Eukaryotic initiation factor 1A, isoform A (eIF-1A), Drosophila melanogaster [Q9VEA1]

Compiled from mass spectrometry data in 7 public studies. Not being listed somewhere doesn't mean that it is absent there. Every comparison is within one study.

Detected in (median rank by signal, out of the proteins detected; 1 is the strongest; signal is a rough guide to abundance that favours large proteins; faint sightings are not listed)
- midgut: rank 850 of 2400 (1 study)
- male accessory gland: rank 1000 of 1500 (1 study)
- head: rank 2400 of 5300 (1 study)
- S2R+ cells: rank 2300 of 4200 (1 study)

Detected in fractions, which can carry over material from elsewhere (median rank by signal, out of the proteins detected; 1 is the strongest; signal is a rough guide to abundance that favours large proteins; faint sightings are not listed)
- L2-4 cells, final pellet: rank 140 of 3300 (1 study)
- L2-4 cells, cytoplasm: rank 400 of 3300 (1 study)
- embryo, nucleus: rank 480 of 3600 (1 study)
- L2-4 cells, chromatin: rank 480 of 3400 (1 study)
- L2-4 cells, membranes: rank 800 of 3900 (1 study)
- L2-4 cells, soluble nuclear extract: rank 900 of 3800 (1 study)

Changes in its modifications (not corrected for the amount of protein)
- K88 SUMOylation (diGly remnant on lysine) (Q9VEA1): ovaries of adult Drosophila melanogaster, Ni-affinity purified and K-GG enriched; 6xHis-SUMO-TR pull-down vs wild-type control pull-down: quantified only in His-SUMO (n=3)